Saccharopine dehydrogenase (aass-1) in Caenorhabditis elegans [O44503]

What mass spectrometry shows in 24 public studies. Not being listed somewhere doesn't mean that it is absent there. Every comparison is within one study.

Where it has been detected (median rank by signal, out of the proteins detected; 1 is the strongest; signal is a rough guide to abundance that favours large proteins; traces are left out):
- whole animal [no. 360 of 4700 (4 studies, 200 to 370)]
- whole worm [no. 210 of 1400 (1 study)]
- whole organism [no. 540 of 4500 (5 studies, 380 to 600)]
- young adult [no. 400 of 1100 (3 studies, 250 to 410)]
- L4 larva [no. 530 of 1700 (1 study)]
- whole body [no. 550 of 1200 (4 studies, 170 to 660)]
- adult worm [no. 870 of 2100 (1 study)]
- gonad [no. 1700 of 2500 (1 study)]

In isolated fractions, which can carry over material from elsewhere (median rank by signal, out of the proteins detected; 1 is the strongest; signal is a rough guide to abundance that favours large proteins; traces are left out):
- whole animal, insoluble fraction [no. 220 of 3900 (1 study)]
- whole-animal lysate, soluble fraction [no. 460 of 4000 (1 study)]
- whole-animal lysate, insoluble fraction [no. 400 of 2700 (1 study)]
- whole animal, polysomes [no. 440 of 2900 (1 study)]

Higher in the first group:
- mobility class C vs mobility class B — single whole aged Caenorhabditis elegans worms — 1.7-fold (n=10)
- added Sip1 vs no added chaperone — insoluble fraction of lysate from non-synchronized hsp-17 deletion Caenorhabditis elegans heated at 37 °C — 1.9-fold (n=4)

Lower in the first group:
- 200 µg/mL silica nanoparticles vs water mock control — whole 4-day-old adult Caenorhabditis elegans EG1285 unc-47p::GFP GABAergic reporter worms — 1.7-fold (n=6)

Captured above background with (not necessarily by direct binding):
- anti-Lys48-linked polyubiquitin IP vs anti-FLAG control IP — immunoprecipitates from wild-type Caenorhabditis elegans at day 5 of adulthood — 4.5-fold (n=3)
- Hsp16.2 pull-down vs pre-immune serum control, at 20 °C — antiserum co-immunoprecipitations from lysate of mixed-stage Caenorhabditis elegans worms — 4.5-fold (n=3)
- TurboID::PRG-1 pull-down vs TurboID::PIE-1 3'UTR control — TurboID proximity-labelling pull-downs from adult Caenorhabditis elegans — 2.4-fold (n=3)

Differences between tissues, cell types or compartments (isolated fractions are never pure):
- gonad vs intestine, tissue pooled from five worms — Caenorhabditis elegans — 13-fold higher (n=4)